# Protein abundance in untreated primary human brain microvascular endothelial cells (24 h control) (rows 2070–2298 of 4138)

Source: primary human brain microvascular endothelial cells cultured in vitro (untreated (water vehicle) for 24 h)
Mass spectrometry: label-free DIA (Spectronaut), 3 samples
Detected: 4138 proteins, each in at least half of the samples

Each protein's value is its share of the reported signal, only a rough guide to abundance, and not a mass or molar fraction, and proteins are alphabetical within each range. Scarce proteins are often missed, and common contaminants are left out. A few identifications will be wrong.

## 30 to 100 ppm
AAMP (Angio-associated migratory cell protein) [Q13685]; ABCC1 (Multidrug resistance-associated protein 1) [P33527]; ABHD10 (Palmitoyl-protein thioesterase ABHD10, mitochondrial) [Q9NUJ1]; ADISSP (Adipose-secreted signaling protein) [Q9GZN8]; AGK (Acylglycerol kinase, mitochondrial) [Q53H12]; AHCYL1 (S-adenosylhomocysteine hydrolase-like protein 1) [O43865]; ALDH3A2 (Aldehyde dehydrogenase family 3 member A2) [P51648]; ARFGAP3 (ADP-ribosylation factor GTPase-activating protein 3) [Q9NP61]; ASCC1 (Activating signal cointegrator 1 complex subunit 1) [Q8N9N2]; ASMTL (Probable bifunctional dTTP/UTP pyrophosphatase/methyltransferase protein) [O95671]; ASNS (Asparagine synthetase [glutamine-hydrolyzing]) [P08243]; ATP13A1 (Endoplasmic reticulum transmembrane helix translocase) [Q9HD20]; ATP6AP1 (V-type proton ATPase subunit S1) [Q15904]; ATP6V0A1 (V-type proton ATPase 116 kDa subunit a 1) [Q93050]; ATP6V1G1 (V-type proton ATPase subunit G 1) [O75348]; BUD31 (Protein BUD31 homolog) [P41223]; CARHSP1 (Calcium-regulated heat-stable protein 1) [Q9Y2V2]; CASP7 (Caspase-7) [P55210]; CBX1 (Chromobox protein homolog 1) [P83916]; CBX5 (Chromobox protein homolog 5) [P45973]; CDC27 (Cell division cycle protein 27 homolog) [P30260]; CDK2 (Cyclin-dependent kinase 2) [P24941]; CELF1 (CUGBP Elav-like family member 1) [Q92879]; CFAP20 (Cilia- and flagella-associated protein 20) [Q9Y6A4]; CHMP1A (Charged multivesicular body protein 1a) [Q9HD42]; CHMP1B (Charged multivesicular body protein 1b) [Q7LBR1]; CHMP3 (Charged multivesicular body protein 3) [Q9Y3E7]; CIAO1 (Probable cytosolic iron-sulfur protein assembly protein CIAO1) [O76071]; CLNS1A (Methylosome subunit pICln) [P54105]; CTTNBP2NL (CTTNBP2 N-terminal-like protein) [Q9P2B4].
CUL3 (Cullin-3) [Q13618]; CYB5A (Cytochrome b5) [P00167]; CYB5R1 (NADH-cytochrome b5 reductase 1) [Q9UHQ9]; DAG1 (Dystroglycan 1) [Q14118]; DDRGK1 (DDRGK domain-containing protein 1) [Q96HY6]; DGKA (Diacylglycerol kinase alpha) [P23743]; DHRS7 (Dehydrogenase/reductase SDR family member 7) [Q9Y394]; DICER1 (Endoribonuclease Dicer) [Q9UPY3]; DNAAF5 (Dynein axonemal assembly factor 5) [Q86Y56]; DNMBP (Dynamin-binding protein) [Q6XZF7]; DNMT1 (DNA (cytosine-5)-methyltransferase 1) [P26358]; DPP7 (Dipeptidyl peptidase 2) [Q9UHL4]; EBNA1BP2 (Probable rRNA-processing protein EBP2) [Q99848]; ECHDC1 (Ethylmalonyl-CoA decarboxylase) [Q9NTX5]; ECI1 (Enoyl-CoA delta isomerase 1, mitochondrial) [P42126]; ELOC (Elongin-C) [Q15369]; EPS15 (Epidermal growth factor receptor substrate 15) [P42566]; ERC1 (ELKS/Rab6-interacting/CAST family member 1) [Q8IUD2]; EXOC3 (Exocyst complex component 3) [O60645]; EXOSC2 (Exosome complex component RRP4) [Q13868]; EXOSC4 (Exosome complex component RRP41) [Q9NPD3]; FAM3C (Protein FAM3C) [Q92520]; FHIP2A (FHF complex subunit HOOK interacting protein 2A) [Q5W0V3]; FHL1 (Four and a half LIM domains protein 1) [Q13642]; FIP1L1 (Pre-mRNA 3'-end-processing factor FIP1) [Q6UN15]; FKBP15 (FK506-binding protein 15) [Q5T1M5]; FMNL3 (Formin-like protein 3) [Q8IVF7]; FOCAD (Focadhesin) [Q5VW36]; FOXK1 (Forkhead box protein K1) [P85037]; FTH1 (Ferritin heavy chain) [P02794].
GALE (UDP-glucose 4-epimerase) [Q14376]; GIPC1 (PDZ domain-containing protein GIPC1) [O14908]; GMFB (Glia maturation factor beta) [P60983]; GMPR2 (GMP reductase 2) [Q9P2T1]; GNAI3 (Guanine nucleotide-binding protein G(i) subunit alpha-3) [P08754]; GNL3 (Guanine nucleotide-binding protein-like 3) [Q9BVP2]; GRSF1 (G-rich sequence factor 1) [Q12849]; GULP1 (PTB domain-containing engulfment adapter protein 1) [Q9UBP9]; HAGH (Hydroxyacylglutathione hydrolase, mitochondrial) [Q16775]; HBS1L (HBS1-like protein) [Q9Y450]; HDHD5 (Haloacid dehalogenase-like hydrolase domain-containing 5) [Q9BXW7]; HIBADH (3-hydroxyisobutyrate dehydrogenase, mitochondrial) [P31937]; HNRNPH2 (Heterogeneous nuclear ribonucleoprotein H2) [P55795]; LANCL1 (Glutathione S-transferase LANCL1) [O43813]; LRBA (Lipopolysaccharide-responsive and beige-like anchor protein) [P50851]; LYPLA2 (Acyl-protein thioesterase 2) [O95372]; MAD2L1 (Mitotic spindle assembly checkpoint protein MAD2A) [Q13257]; MAN2A1 (Alpha-mannosidase 2) [Q16706]; MAP7D1 (MAP7 domain-containing protein 1) [Q3KQU3]; MAPK14 (Mitogen-activated protein kinase 14) [Q16539]; MGST3 (Glutathione S-transferase 3, mitochondrial) [O14880]; MOB4 (MOB-like protein phocein) [Q9Y3A3]; MRE11 (Double-strand break repair protein MRE11) [P49959]; MRI1 (Methylthioribose-1-phosphate isomerase) [Q9BV20]; MRPL1 (Large ribosomal subunit protein uL1m) [Q9BYD6]; MRPL18 (Large ribosomal subunit protein uL18m) [Q9H0U6]; MRPL21 (Large ribosomal subunit protein bL21m) [Q7Z2W9]; MRPL23 (Large ribosomal subunit protein uL23m) [Q16540]; MRPL41 (Large ribosomal subunit protein mL41) [Q8IXM3]; MRPS22 (Small ribosomal subunit protein mS22) [P82650].
MRPS28 (Small ribosomal subunit protein bS1m) [Q9Y2Q9]; MRTO4 (mRNA turnover protein 4 homolog) [Q9UKD2]; MYO1E (Unconventional myosin-Ie) [Q12965]; NCAPD2 (Condensin complex subunit 1) [Q15021]; NCK1 (SH2/SH3 adapter protein NCK1) [P16333]; NDUFB11 (NADH dehydrogenase [ubiquinone] 1 beta subcomplex subunit 11, mitochondrial) [Q9NX14]; NDUFB9 (NADH dehydrogenase [ubiquinone] 1 beta subcomplex subunit 9) [Q9Y6M9]; NDUFC2 (NADH dehydrogenase [ubiquinone] 1 subunit C2) [O95298]; NDUFS5 (NADH dehydrogenase [ubiquinone] iron-sulfur protein 5) [O43920]; NDUFS6 (NADH dehydrogenase [ubiquinone] iron-sulfur protein 6, mitochondrial) [O75380]; NEU1 (Sialidase-1) [Q99519]; NFIB (Nuclear factor 1 B-type) [O00712]; NHP2 (H/ACA ribonucleoprotein complex subunit 2) [Q9NX24]; NIF3L1 (NIF3-like protein 1) [Q9GZT8]; NIPSNAP1 (Protein NipSnap homolog 1) [Q9BPW8]; NME3 (Nucleoside diphosphate kinase 3) [Q13232]; NOSIP (Nitric oxide synthase-interacting protein) [Q9Y314]; NRBP1 (Nuclear receptor-binding protein) [Q9UHY1]; NTPCR (Cancer-related nucleoside-triphosphatase) [Q9BSD7]; NUDCD3 (NudC domain-containing protein 3) [Q8IVD9]; NUDT3 (Diphosphoinositol polyphosphate phosphohydrolase 1) [O95989]; NUP62 (Nuclear pore glycoprotein p62) [P37198]; NUP85 (Nuclear pore complex protein Nup85) [Q9BW27]; OGFR (Opioid growth factor receptor) [Q9NZT2]; OSTF1 (Osteoclast-stimulating factor 1) [Q92882]; OXA1L (Mitochondrial inner membrane protein OXA1L) [Q15070]; PAAF1 (Proteasomal ATPase-associated factor 1) [Q9BRP4]; PARP9 (Protein mono-ADP-ribosyltransferase PARP9) [Q8IXQ6]; PAWR (PRKC apoptosis WT1 regulator protein) [Q96IZ0]; PHPT1 (14 kDa phosphohistidine phosphatase) [Q9NRX4].
PIGT (GPI-anchor transamidase component PIGT) [Q969N2]; PLEKHO2 (Pleckstrin homology domain-containing family O member 2) [Q8TD55]; POGLUT3 (Protein O-glucosyltransferase 3) [Q7Z4H8]; POLR1C (DNA-directed RNA polymerases I and III subunit RPAC1) [O15160]; POLR2C (DNA-directed RNA polymerase II subunit RPB3) [P19387]; POLR2E (DNA-directed RNA polymerases I, II, and III subunit RPABC1) [P19388]; PON2 (Serum paraoxonase/arylesterase 2) [Q15165]; PPME1 (Protein phosphatase methylesterase 1) [Q9Y570]; PPP1R14B (Protein phosphatase 1 regulatory subunit 14B) [Q96C90]; PPP2R5D (Serine/threonine-protein phosphatase 2A 56 kDa regulatory subunit delta isoform) [Q14738]; PSMB9 (Proteasome subunit beta type-9) [P28065]; PSMG1 (Proteasome assembly chaperone 1) [O95456]; PTGES2 (Prostaglandin E synthase 2) [Q9H7Z7]; PWP2 (Periodic tryptophan protein 2 homolog) [Q15269]; Q6ZSR9 (Uncharacterized protein FLJ45252); RAB13 (Ras-related protein Rab-13) [P51153]; RAB19 (Ras-related protein Rab-19) [A4D1S5]; RAB8B (Ras-related protein Rab-8B) [Q92930]; RBBP4 (Histone-binding protein RBBP4) [Q09028]; RBPMS (RNA-binding protein with multiple splicing) [Q93062]; RCN2 (Reticulocalbin-2) [Q14257]; RIGI (Antiviral innate immune response receptor RIG-I) [O95786]; RPL7L1 (Ribosomal protein uL30-like) [Q6DKI1]; RPRD1B (Regulation of nuclear pre-mRNA domain-containing protein 1B) [Q9NQG5]; RPS24 (Small ribosomal subunit protein eS24) [P62847]; SEC24B (Protein transport protein Sec24B) [O95487]; SELENOH (Selenoprotein H) [Q8IZQ5]; SEPHS1 (Selenide, water dikinase 1) [P49903]; SERPINB2 (Plasminogen activator inhibitor 2) [P05120]; SHPK (Sedoheptulokinase) [Q9UHJ6].
SLC1A5 (Neutral amino acid transporter B(0)) [Q15758]; SMARCE1 (SWI/SNF-related matrix-associated actin-dependent regulator of chromatin subfamily E member 1) [Q969G3]; SNX17 (Sorting nexin-17) [Q15036]; SOD2 (Superoxide dismutase [Mn], mitochondrial) [P04179]; SPG11 (Spatacsin) [Q96JI7]; SRRM1 (Serine/arginine repetitive matrix protein 1) [Q8IYB3]; SRSF5 (Serine/arginine-rich splicing factor 5) [Q13243]; SUMF1 (Formylglycine-generating enzyme) [Q8NBK3]; SUN1 (SUN domain-containing protein 1) [O94901]; SUPT5H (Transcription elongation factor SPT5) [O00267]; SUPT6H (Transcription elongation factor SPT6) [Q7KZ85]; SURF4 (Surfeit locus protein 4) [O15260]; TACC1 (Transforming acidic coiled-coil-containing protein 1) [O75410]; TAPBP (Tapasin) [O15533]; TBCE (Tubulin-specific chaperone E) [Q15813]; TBL1XR1 (F-box-like/WD repeat-containing protein TBL1XR1) [Q9BZK7]; TBL3 (Transducin beta-like protein 3) [Q12788]; TECR (Very-long-chain enoyl-CoA reductase) [Q9NZ01]; TES (Testin) [Q9UGI8]; TIMM8A (Mitochondrial import inner membrane translocase subunit Tim8 A) [O60220]; TMED3 (Transmembrane emp24 domain-containing protein 3) [Q9Y3Q3]; TMEM11 (Transmembrane protein 11, mitochondrial) [P17152]; TMEM165 (Putative divalent cation/proton antiporter TMEM165) [Q9HC07]; TMT1A (Thiol S-methyltransferase TMT1A) [Q9H8H3]; TNPO3 (Transportin-3) [Q9Y5L0]; TOLLIP (Toll-interacting protein) [Q9H0E2]; TRIM47 (E3 ubiquitin-protein ligase TRIM47) [Q96LD4]; TRIP12 (E3 ubiquitin-protein ligase TRIP12) [Q14669]; TRMT1 (tRNA (guanine(26)-N(2))-dimethyltransferase) [Q9NXH9]; TRMT10C (tRNA methyltransferase 10 homolog C) [Q7L0Y3].
TSFM (Elongation factor Ts, mitochondrial) [P43897]; TXNDC9 (Thioredoxin domain-containing protein 9) [O14530]; UBE2R2 (Ubiquitin-conjugating enzyme E2 R2) [Q712K3]; UBL4A (Ubiquitin-like protein 4A) [P11441]; UQCR10 (Cytochrome b-c1 complex subunit 9) [Q9UDW1]; USP39 (Ubiquitin carboxyl-terminal hydrolase 39) [Q53GS9]; USP4 (Ubiquitin carboxyl-terminal hydrolase 4) [Q13107]; UTP20 (Small subunit processome component 20 homolog) [O75691]; VAC14 (Protein VAC14 homolog) [Q08AM6]; VBP1 (Prefoldin subunit 3) [P61758]; VPS37A (Vacuolar protein sorting-associated protein 37A) [Q8NEZ2]; WDR26 (WD repeat-containing protein 26) [Q9H7D7]; WDR6 (tRNA (34-2'-O)-methyltransferase regulator WDR6) [Q9NNW5]; XPO5 (Exportin-5) [Q9HAV4]; XPOT (Exportin-T) [O43592]; XRN1 (5'-3' exoribonuclease 1) [Q8IZH2]; ZC3H15 (Zinc finger CCCH domain-containing protein 15) [Q8WU90]; ZFR (Zinc finger RNA-binding protein) [Q96KR1].

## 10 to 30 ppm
ABCD3 (ATP-binding cassette sub-family D member 3) [P28288]; ANAPC7 (Anaphase-promoting complex subunit 7) [Q9UJX3]; ARF6 (ADP-ribosylation factor 6) [P62330]; BPNT2 (Golgi-resident adenosine 3',5'-bisphosphate 3'-phosphatase) [Q9NX62]; CHCHD2P9/CHCHD2 (Putative coiled-coil-helix-coiled-coil-helix domain-containing protein CHCHD2P9, mitochondrial) [Q5T1J5]; CHMP5 (Charged multivesicular body protein 5) [Q9NZZ3]; COPS3 (COP9 signalosome complex subunit 3) [Q9UNS2]; DERA (Deoxyribose-phosphate aldolase) [Q9Y315]; FSTL1 (Follistatin-related protein 1) [Q12841]; GLIPR2 (Golgi-associated plant pathogenesis-related protein 1) [Q9H4G4]; HEATR1 (HEAT repeat-containing protein 1) [Q9H583]; HMGCL (Hydroxymethylglutaryl-CoA lyase, mitochondrial) [P35914]; IER3IP1 (Immediate early response 3-interacting protein 1) [Q9Y5U9]; IGFBP7 (Insulin-like growth factor-binding protein 7) [Q16270]; LMAN2L (VIP36-like protein) [Q9H0V9]; LMF2 (Lipase maturation factor 2) [Q9BU23]; LSM2 (U6 snRNA-associated Sm-like protein LSm2) [Q9Y333]; LUC7L3 (Luc7-like protein 3) [O95232]; MAP2K2 (Dual specificity mitogen-activated protein kinase kinase 2) [P36507]; MCCC2 (Methylcrotonoyl-CoA carboxylase beta chain, mitochondrial) [Q9HCC0]; MRPL39 (Large ribosomal subunit protein mL39) [Q9NYK5]; MRPS18B (Small ribosomal subunit protein mS40) [Q9Y676]; NCBP2 (Nuclear cap-binding protein subunit 2) [P52298]; PEDS1 (Plasmanylethanolamine desaturase 1) [A5PLL7]; PSMF1 (Proteasome inhibitor PI31 subunit) [Q92530]; PVR (Poliovirus receptor) [P15151].
RAB11FIP5 (Rab11 family-interacting protein 5) [Q9BXF6]; RABGAP1 (Rab GTPase-activating protein 1) [Q9Y3P9]; SNAPIN (SNARE-associated protein Snapin) [O95295]; TMF1 (TATA element modulatory factor) [P82094]; WDR3 (WD repeat-containing protein 3) [Q9UNX4].